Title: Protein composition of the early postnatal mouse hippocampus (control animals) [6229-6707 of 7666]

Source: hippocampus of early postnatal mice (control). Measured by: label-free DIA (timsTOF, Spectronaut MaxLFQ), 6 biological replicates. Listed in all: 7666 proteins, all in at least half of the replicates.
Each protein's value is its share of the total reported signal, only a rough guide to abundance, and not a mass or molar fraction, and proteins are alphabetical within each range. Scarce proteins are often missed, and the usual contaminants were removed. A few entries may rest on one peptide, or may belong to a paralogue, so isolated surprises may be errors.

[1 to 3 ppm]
- A830018L16Rik – Uncharacterized protein C8orf34 homolog
- Abca7 – ATP-binding cassette sub-family A member 7
- Abca9 – ATP-binding cassette sub-family A member 9
- Abcd1 – ATP-binding cassette sub-family D member 1
- Acad10 – Acyl-CoA dehydrogenase family member 10
- Acer3 – Alkaline ceramidase 3
- Actmap – Actin maturation protease
- Acvr2a – Activin receptor type-2A
- Adam9 – Disintegrin and metalloproteinase domain-containing protein 9
- Adat2 – tRNA-specific adenosine deaminase 2
- Aif1 – Allograft inflammatory factor 1
- Akap11 – A kinase (PRKA) anchor protein 11
- Alg11 – GDP-Man:Man(3)GlcNAc(2)-PP-Dol alpha-1,2-mannosyltransferase
- Alg9 – Alpha-1,2-mannosyltransferase ALG9
- Alk – ALK tyrosine kinase receptor
- Anapc13 – Anaphase-promoting complex subunit 13
- Ankrd49 – Ankyrin repeat domain-containing protein 49
- Ankrd52 – Serine/threonine-protein phosphatase 6 regulatory ankyrin repeat subunit C
- Ano6 – Anoctamin-6
- Antxr1 – Anthrax toxin receptor 1
- Ap4b1 – AP-4 complex subunit beta-1
- Aph1a – Gamma-secretase subunit APH-1A
- Appbp2 – Amyloid protein-binding protein 2
- Arfrp1 – ADP-ribosylation factor-related protein 1
- Arhgef10 – Rho guanine nucleotide exchange factor 10
- Arl6ip4 – ADP-ribosylation factor-like protein 6-interacting protein 4
- Asb3 – Ankyrin repeat and SOCS box protein 3
- Asic1 – Acid-sensing ion channel 1
- Atad2b – ATPase family, AAA domain-containing 2B
- Atg4c – Cysteine protease ATG4C
- B3galnt1 – UDP-GalNAc:beta-1,3-N-acetylgalactosaminyltransferase 1
- B3gat1 – Galactosylgalactosylxylosylprotein 3-beta-glucuronosyltransferase 1
- Bcar3 – Breast cancer anti-estrogen resistance protein 3 homolog
- Bmpr1a – Bone morphogenetic protein receptor type-1A
- Borcs6 – BLOC-1-related complex subunit 6
- Btbd10 – BTB/POZ domain-containing protein 10
- Btbd9 – BTB/POZ domain-containing protein 9
- C4b – Complement C4-B
- Ca5b – Carbonic anhydrase 5B, mitochondrial
- Cachd1 – VWFA and cache domain-containing protein 1
- Cacnb2 – Voltage-dependent L-type calcium channel subunit beta-2
- Cactin – Splicing factor Cactin
- Camkmt – Calmodulin-lysine N-methyltransferase
- Casd1 – N-acetylneuraminate (7)9-O-acetyltransferase
- Caskin2 – Caskin-2
- Casp9 – Caspase-9
- Cbx6 – Chromobox protein homolog 6
- Ccdc141 – Coiled-coil domain-containing protein 141
- Ccdc28a – Coiled-coil domain-containing 28A
- Cd55 – Complement decay-accelerating factor, GPI-anchored
- Cd63 – CD63 antigen
- Cdip1 – Cell death-inducing p53-target protein 1
- Cdk19 – Cyclin-dependent kinase 19
- Cdkn2d – Cyclin-dependent kinase 4 inhibitor D
- Chchd1 – Small ribosomal subunit protein mS37
- Chchd5 – Coiled-coil-helix-coiled-coil-helix domain-containing protein 5
- Chd6 – Chromodomain-helicase-DNA-binding protein 6
- Chrm3 – Muscarinic acetylcholine receptor M3
- Cldn1 – Claudin-1
- Cldn11 – Claudin-11
- Clec3b – Tetranectin
- Cnn2 – Calponin-2
- Cntn5 – Contactin-5
- Coa6 – Cytochrome c oxidase assembly factor 6 homolog
- Cobll1 – Cordon-bleu protein-like 1
- Cog6 – Conserved oligomeric Golgi complex subunit 6
- Col15a1 – Collagen alpha-1(XV) chain
- Cox4i2 – Cytochrome c oxidase subunit 4 isoform 2, mitochondrial
- Crabp1 – Cellular retinoic acid-binding protein 1
- Creg2 – Protein CREG2
- Crlf3 – Cytokine receptor-like factor 3
- Crtc3 – CREB-regulated transcription coactivator 3
- Cryba4 – Beta-crystallin A4
- Csnk1g2 – Casein kinase I isoform gamma-2
- Ctbs – Di-N-acetylchitobiase
- Cwf19l1 – CWF19-like protein 1
- Cxxc1 – CXXC-type zinc finger protein 1
- Cybc1 – Cytochrome b-245 chaperone 1
- Cyhr1 – Cysteine and histidine-rich protein 1
- Dapk3 – Death-associated protein kinase 3
- Dchs1 – Protocadherin-16
- Dck – Deoxycytidine kinase
- Dcp1b – mRNA-decapping enzyme 1B
- Dcxr – L-xylulose reductase
- Ddx18 – ATP-dependent RNA helicase DDX18
- Def8 – Differentially expressed in FDCP 8
- Dennd4b – DENN domain-containing protein 4B
- Derpc – Decreased expression in renal and prostate cancer protein
- Dgcr2 – Integral membrane protein DGCR2/IDD
- Dixdc1 – Dixin
- Dnaaf5 – Dynein axonemal assembly factor 5
- Dok4 – Docking protein 4
- Dpf2 – Zinc finger protein ubi-d4
- Dpy19l3 – Protein C-mannosyl-transferase DPY19L3
- Dr1 – Protein Dr1
- Drp2 – Dystrophin-related protein 2
- Dusp14 – Dual specificity protein phosphatase 14
- Dusp7 – Dual specificity protein phosphatase 7
- Dync2li1 – Cytoplasmic dynein 2 light intermediate chain 1
- Dynll1 – Dynein light chain 1, cytoplasmic
- Ebna1bp2 – Probable rRNA-processing protein EBP2
- Echdc2 – Enoyl-CoA hydratase domain-containing protein 2, mitochondrial
- Edem3 – ER degradation-enhancing alpha-mannosidase-like protein 3
- Eeig1 – Early estrogen-induced gene 1 protein
- Eif1ad – Probable RNA-binding protein EIF1AD
- Eif1ad13 – Eukaryotic translation initiation factor 4C
- Elmod2 – ELMO domain-containing protein 2
- Elof1 – Transcription elongation factor 1 homolog
- Elovl2 – Very long chain fatty acid elongase 2
- Enc1 – Ectoderm-neural cortex protein 1
- Eng – Endoglin
- Entpd1 – Ectonucleoside triphosphate diphosphohydrolase 1
- Entpd4 – Ectonucleoside triphosphate diphosphohydrolase 4
- Epha3 – Ephrin type-A receptor 3
- Ephb6 – Ephrin type-B receptor 6
- Fads3 – Fatty acid desaturase 3
- Fam114a1 – Protein Noxp20
- Fam117b – Protein FAM117B
- Fam193a – Protein FAM193A
- Fam210a – Protein FAM210A
- Fam76a – Protein FAM76A
- Fat1 – FAT atypical cadherin 1
- Fat4 – Protocadherin Fat 4
- Faxc – Failed axon connections homolog
- Fbxo30 – F-box only protein 30
- Fga – Fibrinogen alpha chain
- Fgb – Fibrinogen beta chain
- Fgf13 – Fibroblast growth factor 13
- Flrt1 – Leucine-rich repeat transmembrane protein FLRT1
- Fnbp4 – Formin-binding protein 4
- Foxred1 – FAD-dependent oxidoreductase domain-containing protein 1
- Fra10ac1 – Protein FRA10AC1 homolog
- Ftsj1 – tRNA (cytidine(32)/guanosine(34)-2'-O)-methyltransferase
- Fuca1 – Tissue alpha-L-fucosidase
- Gabrg1 – Gamma-aminobutyric acid receptor subunit gamma-1
- Gas2l1 – GAS2-like protein 1
- Gemin6 – Gem-associated protein 6
- Ggt1 – Glutathione hydrolase 1 proenzyme
- Ghitm – Growth hormone-inducible transmembrane protein
- Glcci1 – Glucocorticoid-induced transcript 1 protein
- Glipr2 – Golgi-associated plant pathogenesis-related protein 1
- Gm28042 – Phospholipase A2
- Gm3839 – Glyceraldehyde-3-phosphate dehydrogenase
- Gnpnat1 – Glucosamine 6-phosphate N-acetyltransferase
- Gpn1 – GPN-loop GTPase 1
- Grik5 – Glutamate receptor ionotropic, kainate 5
- Gsdmd – Gasdermin-D
- Gstm4 – Glutathione transferase
- Gtdc1 – tRNA-queuosine alpha-mannosyltransferase
- Gtf2e2 – General transcription factor IIE subunit 2
- Gtf3c2 – General transcription factor 3C polypeptide 2
- Gtpbp4 – GTP-binding protein 4
- Guf1 – Translation factor Guf1, mitochondrial
- H1-2 – Histone H1.2
- Hcls1 – Hematopoietic lineage cell-specific protein
- Helz – Probable helicase with zinc finger domain
- Heph – Hephaestin
- Hexd – Hexosaminidase D
- Hgsnat – Heparan-alpha-glucosaminide N-acetyltransferase
- Higd2a – HIG1 domain family member 2A
- Hmbox1 – Homeobox-containing protein 1
- Hmgcll1 – 3-hydroxy-3-methylglutaryl-CoA lyase, cytoplasmic
- Hmgcr – 3-hydroxy-3-methylglutaryl-coenzyme A reductase
- Hs6st3 – Heparan-sulfate 6-O-sulfotransferase 3
- Icmt – Protein-S-isoprenylcysteine O-methyltransferase
- Ift172 – Intraflagellar transport protein 172 homolog
- Igfbp5 – Insulin-like growth factor-binding protein 5
- Igsf11 – Immunoglobulin superfamily member 11
- Igtp – Immunity-related GTPase family M protein 3
- Ilrun – Protein ILRUN
- Imp3 – U3 small nucleolar ribonucleoprotein protein IMP3
- Impa2 – Inositol monophosphatase 2
- Ints14 – Integrator complex subunit 14
- Ints5 – Integrator complex subunit 5
- Ints6 – Integrator complex subunit 6
- Irs1 – Insulin receptor substrate 1
- Itih2 – Inter-alpha-trypsin inhibitor heavy chain H2
- Itih3 – Inter-alpha-trypsin inhibitor heavy chain H3
- Itprip – Inositol 1,4,5-trisphosphate receptor-interacting protein
- Ivns1abp – Influenza virus NS1A-binding protein homolog
- Iyd – Iodotyrosine deiodinase 1
- Jak2 – Tyrosine-protein kinase JAK2
- Kank1 – KN motif and ankyrin repeat domains 1
- Kank4 – KN motif and ankyrin repeat domain-containing protein 4
- Kbtbd2 – Kelch repeat and BTB domain-containing protein 2
- Kbtbd3 – Kelch repeat and BTB domain-containing protein 3
- Kbtbd4 – Kelch repeat and BTB domain-containing protein 4
- Kcnh3 – Voltage-gated inwardly rectifying potassium channel KCNH3
- Kcnh7 – Voltage-gated inwardly rectifying potassium channel KCNH7
- Kcnip1 – A-type potassium channel modulatory protein KCNIP1
- Kcnip3 – Calsenilin
- Kcnq3 – Potassium voltage-gated channel subfamily KQT member 3
- Kctd13 – BTB/POZ domain-containing adapter for CUL3-mediated RhoA degradation protein 1
- Kdm4b – Lysine-specific demethylase 4B
- Khdc4 – KH homology domain-containing protein 4
- Klf13 – Krueppel-like factor 13
- Klhl26 – Kelch-like protein 26
- Klhl3 – Kelch-like protein 3
- Kmt2d – Histone-lysine N-methyltransferase 2D
- Kng1 – Kininogen-1
- Krt18 – Keratin, type I cytoskeletal 18
- Lbh – Protein LBH
- Limk2 – LIM domain kinase 2
- Lipe – Hormone-sensitive lipase
- Lipt2 – Octanoyl-[acyl-carrier-protein]:protein N-octanoyltransferase LIPT2, mitochondrial
- Lix1l – LIX1-like protein
- Lpar1 – Lysophosphatidic acid receptor 1
- Lrig2 – Leucine-rich repeats and immunoglobulin-like domains protein 2
- Lrp11 – Low-density lipoprotein receptor-related protein 11
- Lrp12 – Low-density lipoprotein receptor-related protein 12
- Lrp8 – Low-density lipoprotein receptor-related protein 8
- Lrrc75a – Leucine-rich repeat-containing protein 75A
- Lsm11 – U7 snRNA-associated Sm-like protein LSm11
- Lypd1 – Ly6/PLAUR domain-containing protein 1
- Mad2l1bp – MAD2L1-binding protein
- Map3k10 – Mitogen-activated protein kinase kinase kinase 10
- Mapk1ip1l – MAPK-interacting and spindle-stabilizing protein-like
- Masp1 – Mannan-binding lectin serine protease 1
- Mblac1 – Metallo-beta-lactamase domain-containing protein 1
- Mbnl1 – Muscleblind-like protein 1
- Mboat2 – Membrane-bound glycerophospholipid O-acyltransferase 2
- Mcm7 – DNA replication licensing factor MCM7
- Mcrip2 – MAPK regulated corepressor interacting protein 2
- Mdk – Midkine
- Mdn1 – Midasin
- Med21 – Mediator of RNA polymerase II transcription subunit 21
- Med24 – Mediator of RNA polymerase II transcription subunit 24
- Med4 – Mediator of RNA polymerase II transcription subunit 4
- Med8 – Mediator of RNA polymerase II transcription subunit 8
- Mef2c – Myocyte-specific enhancer factor 2C
- Mettl14 – N(6)-adenosine-methyltransferase non-catalytic subunit METTL14
- Mettl2 – tRNA N(3)-cytidine methyltransferase METTL2
- Mex3d – RNA-binding protein MEX3D
- Mgat5 – Alpha-1,6-mannosylglycoprotein 6-beta-N-acetylglucosaminyltransferase A
- Morc2a – ATPase MORC2A
- Mov10 – Putative helicase MOV-10
- Mphosph8 – M-phase phosphoprotein 8
- Mrpl30 – Large ribosomal subunit protein uL30m
- Mrpl42 – Large ribosomal subunit protein mL42
- Mrps14 – Small ribosomal subunit protein uS14m
- Msh6 – DNA mismatch repair protein Msh6
- Msrb1 – Methionine-R-sulfoxide reductase B1
- Mtmr12 – Myotubularin-related protein 12
- Mustn1 – Musculoskeletal embryonic nuclear protein 1
- Myof – Myoferlin
- Myt1l – Myelin transcription factor 1-like protein
- Nadk – NAD kinase
- Naglu – Alpha-N-acetylglucosaminidase
- Nckap1l – Nck-associated protein 1-like
- Neu1 – Sialidase-1
- Nfkb1 – Nuclear factor NF-kappa-B p105 subunit
- Nfkbia – NF-kappa-B inhibitor alpha
- Nfxl1 – Nuclear transcription factor, X-box-binding-like 1
- Nfyb – Nuclear transcription factor Y subunit beta
- Nhlrc3 – NHL repeat-containing protein 3
- Niban1 – Protein Niban 1
- Nicn1 – Nicolin-1
- Nle1 – Notchless protein homolog 1
- Nmd3 – 60S ribosomal export protein NMD3
- Noa1 – Nitric oxide-associated protein 1
- Nob1 – RNA-binding protein NOB1
- Notch1 – Neurogenic locus notch homolog protein 1
- Npm3 – Nucleoplasmin-3
- Nrbf2 – Nuclear receptor-binding factor 2
- Nrf1 – Nrf1 protein
- Nudt14 – Uridine diphosphate glucose pyrophosphatase NUDT14
- Nudt17 – m7GpppN-mRNA hydrolase NUDT17
- Nudt18 – 8-oxo-dGDP phosphatase NUDT18
- Nudt8 – Mitochondrial coenzyme A diphosphatase NUDT8
- Nxph1 – Neurexophilin-1
- Odf2 – Outer dense fiber protein 2
- Opalin – Opalin
- Paat – ATPase PAAT
- Pak4 – Serine/threonine-protein kinase PAK 4
- Pank3 – Pantothenate kinase 3
- Patl1 – Protein PAT1 homolog 1
- Pcdhga2 – Protocadherin gamma A2
- Pcdhga9 – Protocadherin gamma A9
- Pdcd2 – Programmed cell death protein 2
- Pde8b – High affinity cAMP-specific and IBMX-insensitive 3',5'-cyclic phosphodiesterase 8B
- Pdf – Peptide deformylase, mitochondrial
- Pdlim7 – PDZ and LIM domain protein 7
- Pecam1 – Platelet endothelial cell adhesion molecule
- Peli1 – E3 ubiquitin-protein ligase pellino homolog 1
- Penk – Proenkephalin-A
- Pgghg – Protein-glucosylgalactosylhydroxylysine glucosidase
- Pgm5 – Phosphoglucomutase-like protein 5
- Phf10 – PHD finger protein 10
- Phf20l1 – PHD finger protein 20-like protein 1
- Phf6 – PHD finger protein 6
- Phospho2 – Pyridoxal phosphate phosphatase PHOSPHO2
- Pias1/Pias2 – E3 SUMO-protein ligase PIAS1
- Pkd2 – Polycystin-2
- Plaat3 – Phospholipase A and acyltransferase 3
- Plat – Tissue-type plasminogen activator
- Plxdc1 – Plexin domain-containing protein 1
- Pml – Protein PML
- Pnoc – Prepronociceptin
- Poglut3 – Protein O-glucosyltransferase 3
- Pon3 – Serum paraoxonase/lactonase 3
- Ppdpf – Pancreatic progenitor cell differentiation and proliferation factor
- Ppp1r3e – Protein phosphatase 1 regulatory subunit 3E
- Ppwd1 – Peptidylprolyl isomerase domain and WD repeat-containing protein 1
- Prag1 – Inactive tyrosine-protein kinase PRAG1
- Prcp – Lysosomal Pro-X carboxypeptidase
- Prdm8 – PR domain zinc finger protein 8
- Prkg1 – cGMP-dependent protein kinase 1
- Prmt6 – Protein arginine N-methyltransferase 6
- Prr12 – Proline-rich protein 12
- Prr3 – Proline-rich protein 3
- Psmb10 – Proteasome subunit beta type-10
- Psmg3 – Proteasome assembly chaperone 3
- Psmg4 – Proteasome assembly chaperone 4
- Ptcd2 – Pentatricopeptide repeat-containing protein 2, mitochondrial
- Pter – N-acetyltaurine hydrolase
- Ptx3 – Pentraxin-related protein PTX3
- Pxk – PX domain-containing protein kinase-like protein
- Q8BN57 – Protein C3orf33 homolog
- Q8VE95 – UPF0598 protein C8orf82 homolog
- Q9CWU4 – UPF0690 protein C1orf52 homolog
- Q9D7E4 – UPF0449 protein C19orf25 homolog
- Q9D937 – Uncharacterized protein C11orf98 homolog
- Qsox1 – Sulfhydryl oxidase 1
- R3hcc1 – R3H and coiled-coil domain-containing protein 1
- Rad50 – DNA repair protein RAD50
- Rbck1 – RanBP-type and C3HC4-type zinc finger-containing protein 1
- Rbm15b – Putative RNA-binding protein 15B
- Rbm42 – RNA-binding protein 42
- Rbm45 – RNA-binding protein 45
- Rcan2 – Calcipressin-2
- Rcbtb2 – RCC1 and BTB domain-containing protein 2
- Rcn3 – Reticulocalbin-3
- Rcor1 – REST corepressor 1
- Rcor3 – REST corepressor 3
- Rnd2 – Rho-related GTP-binding protein RhoN
- Rnf115 – E3 ubiquitin-protein ligase RNF115
- Romo1 – Reactive oxygen species modulator 1
- Rpp38 – Ribonuclease P protein subunit p38
- Rpusd3 – Mitochondrial mRNA pseudouridine synthase Rpusd3
- Rraga – Ras-related GTP-binding protein A
- Rrp7a – Ribosomal RNA-processing protein 7 homolog A
- Rsrc1 – Serine/Arginine-related protein 53
- Rusc1 – AP-4 complex accessory subunit RUSC1
- Rybp – RING1 and YY1-binding protein
- Samd12 – Sterile alpha motif domain-containing protein 12
- Sash3 – SAM and SH3 domain-containing protein 3
- Scaf1 – Splicing factor, arginine/serine-rich 19
- Scap – Sterol regulatory element-binding protein cleavage-activating protein
- Scrn2 – Secernin-2
- Scyl3 – Protein-associating with the carboxyl-terminal domain of ezrin
- Sema6b – Semaphorin-6B
- Sephs2 – Selenide, water dikinase 2
- Serac1 – Protein SERAC1
- Serinc3 – Serine incorporator 3
- Serpina1d – Alpha-1-antitrypsin 1-4
- Serpina1e – Alpha-1-antitrypsin 1-5
- Serpina3n – Serine protease inhibitor A3N
- Setdb1 – Histone-lysine N-methyltransferase SETDB1
- Sfswap – Splicing factor, suppressor of white-apricot homolog
- Sh3rf3 – E3 ubiquitin-protein ligase SH3RF3
- Sil1 – Nucleotide exchange factor SIL1
- Slain2 – SLAIN motif-containing protein 2
- Slc18a2 – Synaptic vesicular amine transporter
- Slc25a16 – Solute carrier family 25 member 16
- Slc25a24 – Mitochondrial adenyl nucleotide antiporter SLC25A24
- Slc25a26 – Mitochondrial S-adenosylmethionine carrier protein
- Slc25a44 – Solute carrier family 25 member 44
- Slc30a5 – Proton-coupled zinc antiporter SLC30A5
- Slc35b1 – Solute carrier family 35 member B1
- Slc38a7 – Sodium-coupled neutral amino acid transporter 7
- Slc38a9 – Neutral amino acid transporter 9
- Slc45a1 – Proton-associated sugar transporter A
- Slc5a7 – High affinity choline transporter 1
- Slc7a11 – Cystine/glutamate transporter
- Slc7a3 – Cationic amino acid transporter 3
- Smad1 – Mothers against decapentaplegic homolog 1
- Smim26 – Gene model 561, (NCBI)
- Smoc1 – SPARC-related modular calcium-binding protein 1
- Smyd3 – Histone-lysine N-methyltransferase SMYD3
- Snn – Stannin
- Sobp – Sine oculis-binding protein homolog
- Sowahc – Ankyrin repeat domain-containing protein SOWAHC
- Spen – Msx2-interacting protein
- Spg11 – Spatacsin
- Sppl2a – Signal peptide peptidase-like 2A
- Spry4 – Protein sprouty homolog 4
- Sptlc2 – Serine palmitoyltransferase 2
- Srbd1 – S1 RNA-binding domain-containing protein 1
- Srcap – Snf2-related CREBBP activator protein
- Srd5a3 – Polyprenal reductase
- Srebf2 – Sterol regulatory element-binding protein 2
- Ss18l1 – Calcium-responsive transactivator
- St7 – Suppressor of tumorigenicity 7 protein
- Stox2 – Storkhead-box protein 2
- Susd2 – Sushi domain-containing protein 2
- Susd5 – Sushi domain-containing 5
- Svbp – Small vasohibin-binding protein
- Svil – Supervillin
- Syt6 – Synaptotagmin-6
- Tada3 – Transcriptional adapter 3
- Taf12 – Transcription initiation factor TFIID subunit 12
- Taf5l – TAF5-like RNA polymerase II p300/CBP-associated factor-associated factor 65 kDa subunit 5L
- Taf6l – TAF6-like RNA polymerase II p300/CBP-associated factor-associated factor 65 kDa subunit 6L
- Tamalin – General receptor for phosphoinositides 1-associated scaffold protein
- Tasor – Protein TASOR
- Tbc1d9 – TBC1 domain family member 9
- Tdp1 – Tyrosyl-DNA phosphodiesterase 1
- Tefm – Transcription elongation factor, mitochondrial
- Tektip1 – Tektin bundle-interacting protein 1
- Tfdp1 – Transcription factor Dp-1
- Tfe3 – Transcription factor E3
- Tgfb1i1 – Transforming growth factor beta-1-induced transcript 1 protein
- Tinagl1 – Tubulointerstitial nephritis antigen-like
- Tlcd3b – Ceramide synthase
- Tmed3 – Transmembrane emp24 domain-containing protein 3
- Tmem100 – Transmembrane protein 100
- Tmem104 – Transmembrane protein 104
- Tmem114 – Transmembrane protein 114
- Tmem129 – E3 ubiquitin-protein ligase TM129
- Tmem169 – Transmembrane protein 169
- Tmem175 – Endosomal/lysosomal proton channel TMEM175
- Tmem177 – Transmembrane protein 177
- Tmem229a – Transmembrane protein 229A
- Tmem237 – Transmembrane protein 237
- Tmem258 – Dolichyl-diphosphooligosaccharide--protein glycosyltransferase subunit TMEM258
- Tmem62 – Transmembrane protein 62
- Tmtc3 – Protein O-mannosyl-transferase TMTC3
- Tnks – Poly [ADP-ribose] polymerase tankyrase-1
- Toe1 – Target of EGR1 protein 1
- Tomm6 – Mitochondrial import receptor subunit TOM6 homolog
- Tomm7 – Mitochondrial import receptor subunit TOM7 homolog
- Tor1aip2 – Torsin-1A-interacting protein 2
- Traf2 – TNF receptor-associated factor 2
- Traf4 – TNF receptor-associated factor 4
- Trim44 – Tripartite motif-containing protein 44
- Triobp – TRIO and F-actin-binding protein
- Trp53rka – Non-specific serine/threonine protein kinase
- Trpc4 – Short transient receptor potential channel 4
- Trpc5 – Short transient receptor potential channel 5
- Tsc22d3 – TSC22 domain family protein 3
- Tsen15 – tRNA-splicing endonuclease subunit Sen15
- Tsen34 – tRNA-splicing endonuclease subunit Sen34
- Tspan13 – Tetraspanin-13
- Ttbk2 – Tau-tubulin kinase 2
- Ttll7 – Tubulin polyglutamylase TTLL7
- Tubgcp4 – Gamma-tubulin complex component 4
- Uaca – Uveal autoantigen with coiled-coil domains and ankyrin repeats
- Ugcg – Ceramide glucosyltransferase
- Ugt1a8 – UDP-glucuronosyltransferase
- Uhmk1 – Serine/threonine-protein kinase Kist
- Uqcc1 – Ubiquinol-cytochrome c reductase complex assembly factor 1
- Urgcp – Up-regulator of cell proliferation
- Usp28 – Ubiquitin carboxyl-terminal hydrolase 28
- Usp43 – Ubiquitin carboxyl-terminal hydrolase 43
- Utp3 – Something about silencing protein 10
- Vip – VIP peptides
- Vps72 – Vacuolar protein sorting-associated protein 72 homolog
- Vrk1 – Serine/threonine-protein kinase VRK1
- Vrk3 – Serine/threonine-protein kinase VRK3
- Vstm2l – V-set and transmembrane domain-containing protein 2-like protein
- Washc3 – WASH complex subunit 3
- Wdr4 – tRNA (guanine-N(7)-)-methyltransferase non-catalytic subunit WDR4
- Wrn – Bifunctional 3'-5' exonuclease/ATP-dependent helicase WRN
- Xiap – E3 ubiquitin-protein ligase XIAP
- Xkr6 – XK-related protein 6
- Xrcc6 – X-ray repair cross-complementing protein 6
- Ypel3/Ypel2/Ypel1 – Protein yippee-like 3
- Zbtb16 – Zinc finger and BTB domain-containing 16
- Zdhhc20 – Palmitoyltransferase ZDHHC20
- Zdhhc3 – Palmitoyltransferase ZDHHC3
- Zfand6 – AN1-type zinc finger protein 6
- Zftraf1 – Zinc finger TRAF-type-containing protein 1
- Zfyve19 – Abscission/NoCut checkpoint regulator
- Zhx2 – Zinc fingers and homeoboxes protein 2
- Zmat4 – Zinc finger matrin-type protein 4
- Zmym4 – Zinc finger MYM-type protein 4
- Znf532 – Zinc finger protein 532
- Znf830 – Zinc finger protein 830
- Znrf1 – E3 ubiquitin-protein ligase ZNRF1